GRIP and coiled-coil domain-containing protein 2 (Gcc2) in Mus musculus

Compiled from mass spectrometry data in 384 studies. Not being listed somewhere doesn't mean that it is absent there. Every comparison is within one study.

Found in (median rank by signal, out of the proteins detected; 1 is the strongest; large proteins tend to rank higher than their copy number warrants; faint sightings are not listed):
  colon epithelium (Mus musculus with Citrobacter rodentium)  no. 470 of 6300 (1 study)
  B16-F10 cells  no. 600 of 7400 (1 study)
  embryo head  no. 620 of 7400 (1 study)
  primary neurons  no. 760 of 9200 (1 study)
  dorsal root ganglion  no. 780 of 7900 (3 studies, 550 to 3100)
  muscle  no. 560 of 3500 (1 study)
  sublingual gland  no. 690 of 3900 (1 study)
  proximal colon  no. 880 of 5900 (1 study)
  ML-1 cells  no. 1000 of 7000 (1 study)
  B16 cells  no. 930 of 5600 (1 study)
  3T3-L1 adipocytes  no. 700 of 3000 (1 study)
  large intestine  no. 1100 of 7300 (1 study)
  Paneth cells (Mus musculus with Salmonella enterica)  no. 880 of 4600 (1 study)
  J774A.1 cells (Mus musculus with Mycobacterium smegmatis)  no. 270 of 430 (1 study)
  cortical neurons  no. 1100 of 6500 (4 studies, 650 to 3200)
  glomerular endothelial cells  no. 840 of 4000 (1 study)
  colon epithelial cells  no. 930 of 4700 (5 studies, 240 to 1700)
  hepatocytes  no. 1100 of 6600 (3 studies, 750 to 2500)
  Paneth cells  no. 930 of 4600 (1 study)
  E0771 cells  no. 1100 of 6000 (1 study)
  distal colon  no. 1100 of 6000 (1 study)
  marginal zone B cells  no. 1100 of 4900 (1 study)
  splenic marginal zone B cells  no. 1100 of 4900 (1 study)
  MIN6 cells  no. 1200 of 5600 (2 studies, 640 to 1800)
  lung fibroblasts  no. 1400 of 7100 (1 study)
  Th17 cells  no. 1300 of 6000 (1 study)
  ileum  no. 1100 of 3800 (2 studies, 660 to 1500)
  spinal cord neural stem cells  no. 1300 of 5400 (1 study)
  preCFU-E bone marrow progenitors  no. 1200 of 4400 (1 study)
  diaphragm  no. 1400 of 6100 (1 study)
  cortical astrocytes  no. 1400 of 6500 (1 study)
  NSC-34 cells  no. 1400 of 6300 (1 study)
  B cells  no. 1500 of 6800 (2 studies, 390 to 2600)
  intestinal organoids  no. 1200 of 4600 (1 study)
  thalamus  no. 1700 of 8800 (1 study)
  cortical neurons (Mus musculus with West Nile virus)  no. 1300 of 4800 (1 study)
  submandibular gland  no. 1200 of 3900 (1 study)
  lung adenocarcinoma cells  no. 1400 of 5500 (1 study)
  nucleus accumbens  no. 1400 of 5400 (1 study)
  liver sinusoidal endothelial cells  no. 1600 of 6500 (1 study)
  forebrain  no. 1700 of 7600 (1 study)
  left atrium  no. 1500 of 5500 (1 study)
  bone marrow-derived dendritic cells  no. 1200 of 3200 (1 study)
  Hoxb8-derived neutrophils  no. 1300 of 3900 (1 study)
  intestinal crypts  no. 1300 of 3800 (2 studies, 1200 to 1400)
  right atrium  no. 1600 of 5500 (1 study)
  bone marrow monocytes  no. 1400 of 4100 (1 study)
  bone marrow-derived macrophages  no. 1700 of 6200 (6 studies, 590 to 4000)
  pluripotent stem cells  no. 1800 of 7000 (1 study)
  bEnd.3 cells  no. 1600 of 5600 (1 study)
  fibroblasts  no. 1800 of 6400 (2 studies, 1200 to 2300)
  Hoxb8 progenitor cells  no. 1500 of 4800 (1 study)
  right ventricle  no. 1600 of 5100 (1 study)
  oocytes  no. 1000 of 2000 (7 studies, 190 to 2800)
  full-grown oocytes  no. 1300 of 3200 (2 studies, 1100 to 1600)
  bone marrow neutrophils  no. 1500 of 4200 (1 study)
  cortical GFP-negative cells  no. 1500 of 3900 (2 studies, 430 to 2500)
  cerebral cortex  no. 1900 of 6600 (5 studies, 1200 to 2500)
  MutuDC cells  no. 1900 of 6400 (1 study)
  colon  no. 1700 of 4800 (7 studies, 400 to 4000)
  spleen T cells  no. 1400 of 3300 (1 study)
  blood progenitor cells  no. 2300 of 8300 (1 study)
  MH22a cells  no. 2000 of 6300 (1 study)
  N9 microglia  no. 2000 of 6300 (1 study)
  Th2 cells  no. 2200 of 7200 (2 studies, 1700 to 2700)
  MII oocytes  no. 1900 of 5200 (3 studies, 820 to 2100)
  posterior presomitic mesoderm  no. 2200 of 7400 (1 study)
  1-cell embryo  no. 1300 of 2500 (1 study)
  head  no. 2000 of 5800 (1 study)
  testis  no. 2200 of 7200 (5 studies, 1100 to 4400)
  podocytes  no. 2300 of 7400 (1 study)
  late 2-cell embryo  no. 2000 of 5200 (2 studies, 1600 to 2300)
  gonadal adipose tissue  no. 2200 of 6400 (1 study)
  embryo  no. 2000 of 5400 (2 studies, 1700 to 2300)
  gastruloids  no. 1900 of 5000 (1 study)
  somites  no. 2400 of 7500 (1 study)
  round spermatids  no. 2300 of 7000 (1 study)
  spermatocytes  no. 2300 of 7000 (1 study)
  anterior presomitic mesoderm  no. 2400 of 7500 (1 study)
  late 1-cell embryo  no. 2000 of 5200 (2 studies, 1900 to 2200)
  hippocampal slice culture  no. 1200 of 1700 (1 study)
  embryonic fibroblasts  no. 2300 of 6500 (16 studies, middle half 1200 to 3900)
  pancreatic islets  no. 2400 of 7200 (4 studies, 1100 to 2600)
  prefrontal cortex  no. 2200 of 6200 (3 studies, 1900 to 3000)
  calvarial osteoblasts  no. 2000 of 4800 (1 study)
  LM3 cells  no. 2200 of 5800 (1 study)
  liver endothelial cells  no. 1900 of 4100 (1 study)
  intestine  no. 2600 of 7800 (2 studies, 2000 to 3300)
  Pfa1 embryonic fibroblasts  no. 1600 of 2800 (1 study)
  liver  no. 2200 of 5400 (47 studies, middle half 1400 to 3500)
  prostate  no. 1700 of 3100 (2 studies, 1400 to 2000)
  spleen  no. 2400 of 6100 (5 studies, 1300 to 4500)
  lung  no. 2500 of 6300 (13 studies, middle half 1400 to 3800)
  iKras PDAC cells  no. 2200 of 5100 (1 study)
  spermatogonia  no. 2700 of 7300 (1 study)
  2-cell embryo  no. 1500 of 2200 (1 study)
  lung tumor  no. 2400 of 5500 (1 study)
  brain  no. 2500 of 6000 (22 studies, middle half 1600 to 3400)
  mIMCD-3 cells  no. 2300 of 5100 (2 studies, 2200 to 2500)
  intestinal epithelial cells  no. 2800 of 7300 (1 study)
  hepatoma cells  no. 3000 of 8600 (1 study)
  retina  no. 2500 of 5800 (5 studies, 630 to 3600)
  8-cell embryo  no. 2100 of 3900 (2 studies, 1500 to 2600)
  quadriceps muscle  no. 1900 of 3100 (1 study)
  small intestine  no. 2600 of 6000 (2 studies, 1300 to 4000)
  NIH-3T3 cells  no. 2700 of 6200 (4 studies, 2000 to 3800)
  tenocytes  no. 2700 of 6200 (1 study)
  glomeruli  no. 3400 of 9700 (1 study)
  IMG microglial cells  no. 3000 of 7700 (2 studies, 1200 to 4800)
  skeletal muscle  no. 2200 of 4100 (2 studies, 1900 to 2500)
  mini-oocytes  no. 2700 of 6000 (1 study)
  heart left ventricle  no. 2500 of 5000 (3 studies, 1700 to 3000)
  hippocampal CA pyramidal cell layer  no. 2100 of 3800 (1 study)
  alveolar macrophages  no. 2200 of 4000 (1 study)
  striatum  no. 2700 of 5800 (6 studies, 760 to 4000)
  cecum  no. 2300 of 4200 (1 study)
  heart  no. 2700 of 5900 (3 studies, 2000 to 3800)
  paw skin  no. 2900 of 6900 (2 studies, 910 to 5000)
  lung neutrophils  no. 2300 of 4200 (1 study)
  cortical cultures  no. 2300 of 4200 (1 study)
  microglia  no. 2800 of 6300 (7 studies, 1700 to 3800)
  epididymal white adipose tissue  no. 2500 of 4800 (1 study)
  bone marrow  no. 3100 of 7600 (2 studies, 2100 to 4200)
  primary hepatocytes  no. 2500 of 4900 (2 studies, 1700 to 3400)
  C2C12 myotubes  no. 2600 of 5300 (2 studies, 1700 to 3500)
  spleen B cells  no. 2800 of 5900 (2 studies, 2600 to 3000)
  stomach  no. 3100 of 7400 (2 studies, 1800 to 4400)
  dentate gyrus granule cell layer  no. 2200 of 3700 (1 study)
  hippocampus  no. 2600 of 5200 (13 studies, middle half 1900 to 3100)
  astrocytes  no. 3100 of 6800 (2 studies, 2000 to 4100)
  CGR8 cells  no. 2900 of 6000 (1 study)
  colon (Mus musculus with Citrobacter rodentium)  no. 2600 of 4700 (1 study)
  Hoxb8-derived macrophages  no. 2500 of 4300 (1 study)
  Pfa1 cells  no. 2400 of 4100 (1 study)
  pericytes  no. 2700 of 5000 (1 study)
  kidney medullary cells  no. 2400 of 4200 (1 study)
  activated B cells  no. 3300 of 7800 (2 studies, 3200 to 3400)
  neural retina  no. 2800 of 5300 (1 study)
  activated CD4+ T cells  no. 2600 of 4600 (2 studies, 2200 to 2900)
  J774A.1 cells  no. 2200 of 3200 (2 studies, 300 to 4000)
  activated splenocytes  no. 2700 of 5000 (1 study)
  preosteoclasts  no. 2900 of 5600 (1 study)
  CD4+ T cells  no. 3300 of 7100 (4 studies, 3200 to 4800)
  BV-2 cells  no. 3300 of 7100 (2 studies, 3200 to 3500)
  pancreas  no. 3300 of 7000 (3 studies, 350 to 4000)
  RAW264.7 cells  no. 2400 of 3700 (2 studies, 620 to 4200)
  subcutaneous white adipose tissue  no. 3100 of 5900 (2 studies, 2300 to 3900)
  C2C12 cells  no. 3400 of 7200 (1 study)
  neocortex  no. 2900 of 5100 (1 study)
  hypothalamus  no. 3400 of 7100 (2 studies, 2700 to 4100)
  morula  no. 2600 of 4300 (2 studies, 2200 to 3100)
  visceral adipose tissue  no. 3200 of 6300 (2 studies, 2500 to 3900)
  cultured hippocampal neurons  no. 2700 of 4400 (1 study)
  Hepa 1-6 cells  no. 3500 of 7800 (1 study)
  midbrain  no. 2900 of 5100 (1 study)
  kidney  no. 3100 of 5900 (11 studies, middle half 1400 to 4000)
  skin fibroblasts  no. 3000 of 5400 (1 study)
  embryonic stem cells  no. 3000 of 5300 (19 studies, middle half 1900 to 3500)
  forebrain excitatory neurons  no. 2800 of 4700 (1 study)
  mast cells  no. 3300 of 6600 (1 study)
  macrophages  no. 3100 of 5500 (2 studies, 2800 to 3300)
  hippocampal neurons  no. 3500 of 7300 (2 studies, 2400 to 4700)
  embryonic cerebral cortex  no. 3100 of 5300 (1 study)
  pancreatic epithelial cells  no. 3100 of 5400 (1 study)
  naive CD4+ T cells  no. 2800 of 4200 (2 studies, 2400 to 3100)
  subcutaneous adipose tissue  no. 4000 of 8700 (1 study)
  Neuro-2a cells  no. 3700 of 7200 (2 studies, 3100 to 4400)
  lymph node T cells  no. 3700 of 7000 (1 study)
  CD8+ T cells  no. 3600 of 6600 (9 studies, middle half 1600 to 3800)
  jejunum  no. 3900 of 7600 (2 studies, 3400 to 4400)
  Ba/F3 cells  no. 3200 of 5300 (2 studies, 3100 to 3400)
  blastocyst  no. 3000 of 4400 (3 studies, 1300 to 3300)
  T cells  no. 3700 of 6800 (2 studies, 2300 to 5100)
  preMegE bone marrow progenitors  no. 2900 of 4200 (1 study)
  ovary  no. 3800 of 6900 (2 studies, 3100 to 4400)
  pancreatic cancer organoids  no. 3300 of 5100 (1 study)
  sciatic nerve  no. 3300 of 5100 (2 studies, 1900 to 4700)
  cytotoxic T cells  no. 3800 of 6700 (4 studies, 890 to 4600)
  AML cells  no. 3500 of 5600 (1 study)
  bone marrow inflammatory monocytes  no. 3800 of 6700 (1 study)
  brain endothelial cells  no. 3700 of 6400 (2 studies, 2800 to 4700)
  cerebellum  no. 3800 of 6600 (3 studies, 3500 to 4800)
  γδT17 cells  no. 3700 of 6100 (1 study)
  immortalized bone marrow-derived macrophages  no. 3800 of 6300 (1 study)
  spinal cord stem cell cultures  no. 3300 of 4900 (1 study)
  pancreatic cancer cells  no. 4000 of 7100 (1 study)
  MEF cells  no. 3400 of 5100 (1 study)
  spinal cord macrophages  no. 4400 of 8400 (1 study)
  kidney tubules  no. 3900 of 6600 (1 study)
  thymus  no. 4400 of 8000 (1 study)
  glomerulus  no. 3900 of 6300 (3 studies, 3400 to 4000)
  LLC cells  no. 3600 of 5500 (1 study)
  adipose tissue  no. 4100 of 6500 (1 study)
  kidney glomerulus  no. 4700 of 8800 (1 study)
  neuroblastoma tumor  no. 4600 of 8200 (2 studies, 4200 to 5100)
  muscle stem cells  no. 4200 of 6900 (1 study)
  femur  no. 4100 of 6200 (1 study)
  pelvis  no. 4200 of 6100 (1 study)
  cardiac outflow tract  no. 4300 of 6200 (1 study)
  peritoneal macrophages  no. 4500 of 6800 (1 study)
  hematopoietic progenitor cells  no. 4500 of 6600 (1 study)
  cultured microglia  no. 4700 of 7000 (1 study)
  gonadal white adipocytes  no. 4900 of 7600 (1 study)

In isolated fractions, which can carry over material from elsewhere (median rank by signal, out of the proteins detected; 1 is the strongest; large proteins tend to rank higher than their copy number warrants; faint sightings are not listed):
  primary myoblasts, cytoplasm  no. 620 of 3800 (1 study)
  striatum, synaptic membranes  no. 860 of 3000 (1 study)
  liver, post-nuclear supernatant  no. 1000 of 3800 (1 study)
  cerebral cortex, synaptoneurosomes  no. 1700 of 8600 (1 study)
  heart left ventricle, soluble fraction  no. 1400 of 5500 (1 study)
  embryonic stem cells, chromatin  no. 1700 of 5700 (2 studies, 1000 to 2300)

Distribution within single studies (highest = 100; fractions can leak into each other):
  glomerular endothelial cells 100
  large intestine 100, liver 83, kidney 81, small intestine 70, down to spleen 36
  dorsal spinal cord 100, dorsal root ganglion 31, paw skin 17, sciatic nerve 2
  fractions of neural stem cells: whole 100, cytosol 76, nucleus 41
  fractions of 4T1 cells: motile vesicles 100, blebbisomes 38, large extracellular vesicles 36, 2800 g pellet 20, down to small extracellular vesicles 17

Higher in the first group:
  LPS + IL-4 stimulation vs naive [primary B cells from mouse lymph nodes, activated in culture]: 2.7× (n=3)
  activated vs naive [primary B cells from mouse lymph nodes]: 2× (n=3)
  anti-CD40 + IL-4 (40 h) vs naive [B cells purified from lymph nodes of adult C57BL/6 mice]: 1.8× (n=3)
  anti-IgM + anti-CD40 (40 h) vs naive [B cells purified from lymph nodes of adult C57BL/6 mice]: 1.6× (n=3)
  anti-IgM + IL-4 (40 h) vs naive [B cells purified from lymph nodes of adult C57BL/6 mice]: 1.6× (n=3)
  hepatocyte-specific HyD-LIR-Venus expression (Alb-Cre) vs HyD-LIR flox/flox control without Cre [livers of 5-week-old HyD-LIR flox/flox mice]: 1.9×
  hepatocyte-specific Atg7 knockout vs control [cytoplasmic fraction of livers from 3-month-old C57BL/6 mice]: 2.3×
  hepatocyte Atg7 knockout with p62 S351A vs control [cytoplasmic fraction of livers from 3-month-old C57BL/6 mice]: 2.3×
  postnatal day 5 vs day 2 [oocytes isolated from mouse ovaries]: 1.8× (n=6)

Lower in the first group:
  Eif4a1 knockout vs wild type [splenic B cells from Cd23-cre mice activated for 24 h on CD40L-expressing feeder cells with IL-4]: 1.6× (n=3)
  MYCi361 vs untreated, both activated [primary B cells from mouse lymph nodes]: 1.9× (n=3)
  SGC-0946 vs DMSO [mouse CD8 T cells activated and expanded in culture for 8 days]: 1.6× (n=4)
  epithelial Dhps deletion vs floxed control, both infected with Citrobacter rodentium [isolated colonic epithelial cells of mice]: 3.7× (n=3)
  day 3 vs day 0 of reprogramming, CYLD-deficient [mouse embryonic fibroblasts and early iPSC colonies during reprogramming with Yamanaka factors]: 1.9× (n=3)
  PD0325901 only (CHIR99021 withdrawn) for 3 days vs 2iL [mouse E14Tg2a embryonic stem cells]: 1.5× (n=3)
  Ctu1 knockout vs control, both with 50 nM rapamycin [mouse EPP2 pancreatic cancer cells with doxycycline-induced Cas9]: 1.5× (n=5)
  Elp3 knockout vs control, both with 50 nM rapamycin [mouse EPP2 pancreatic cancer cells with doxycycline-induced Cas9]: 1.5× (n=5)
  hymeglusin vs untreated control [mouse small intestinal organoids grown in culture]: 2.2× (n=3)
  4F mini-oocytes (day 21) vs in vivo fully grown oocytes [oocyte-like cells (mini-oocytes) induced in culture from mouse embryonic stem cells vs fully grown oocytes collected from ovaries of mice]: 2.6× (n=3)
  8F mini-oocytes (day 21) vs in vivo fully grown oocytes [oocyte-like cells (mini-oocytes) induced in culture from mouse embryonic stem cells vs fully grown oocytes collected from ovaries of mice]: 2.4× (n=3)
  24 h 2D culture of primary hepatocytes vs whole liver [primary hepatocytes isolated from liver of adult male C57BL/6NTac mice and 2D-cultured vs liver of adult male C57BL/6NTac mice]: 1.5× (n=8)
  high-fat diet vs control diet [visceral white adipose tissue of adult male C57BL/6 mice]: 6.6× (n=6)

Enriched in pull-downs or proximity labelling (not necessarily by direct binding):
  gamma1-COP-ultraID pull-down vs Ago2-ultraID pull-down, mock-treated [streptavidin pull-downs from mouse P19 cells expressing gamma1-COP-ultraID vs streptavidin pull-downs from mouse P19 cells expressing ultraID-Ago2]: quantified only in gamma1-COP mock (n=3)
  gamma2-COP-ultraID pull-down vs Ago2-ultraID pull-down, mock-treated [streptavidin pull-downs from mouse P19 cells expressing gamma2-COP-ultraID vs streptavidin pull-downs from mouse P19 cells expressing ultraID-Ago2]: quantified only in gamma2-COP mock (n=3)
  Anxa1-Cre APEX2 pull-down vs Cre-negative control, Lrrk2 G2019S vehicle [streptavidin pull-downs of APEX2-biotinylated proteins from the striatum of adult mice with Anxa1-Cre-targeted dopamine axons]: quantified only in G2019S vehicle (n=3)
  Anxa1-Cre APEX2 pull-down vs Cre-negative control, Lrrk2 G2019S vehicle [streptavidin pull-downs of APEX2-biotinylated proteins from the substantia nigra pars compacta of adult mice with Anxa1-Cre-targeted dopamine neurons]: quantified only in G2019S vehicle (n=3)

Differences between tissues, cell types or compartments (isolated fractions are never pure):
  MoVes vs small EVs [extracellular vesicles from mouse 4T1 breast cancer cells]: 6.7× higher (n=3)
  MoVes vs large EVs [extracellular vesicles from mouse 4T1 breast cancer cells]: 2.4× higher (n=3)
  GFP-positive interneurons vs GFP-negative cells, both sham [Mus musculus]: 3.1× higher (n=6)
  distal vs proximal colon epithelium [Mus musculus]: 20× lower (n=4)
  dorsal spinal cord vs dorsal root ganglia [Mus musculus]: 3.3× higher (n=6)
  lung vs liver [Mus musculus membranes]: quantified only in Liver untreated (n=3)
  lung vs liver, ZT7 [Mus musculus nuclear extract]: 1.8× lower (n=3)
  mesangial cells vs endothelial cells [Mus musculus]: quantified only in endothelial (n=5)
  nucleus vs whole cell input [mouse neural stem cells]: 2.4× lower (n=4)
  nucleus vs cytosol [mouse neural stem cells]: 1.8× lower (n=4)
  podocytes vs endothelial cells [Mus musculus]: quantified only in endothelial (n=5)
  preCFU-E vs preMegE, both wild type [Mus musculus]: 5.9× higher (n=3)

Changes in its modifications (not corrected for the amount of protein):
  S14 and/or T16 phosphorylation (Q8CHG3): insulin (100 nM, 10 min) vs no insulin, in control cells [mouse 3T3-L1 adipocytes differentiated in culture]: 3.7× lower (n=6)
  S14 and/or T16 phosphorylation (Q8CHG3): dexamethasone vs untreated, both unstimulated [mouse 3T3-L1 adipocytes differentiated in culture]: 1.9× lower (n=4)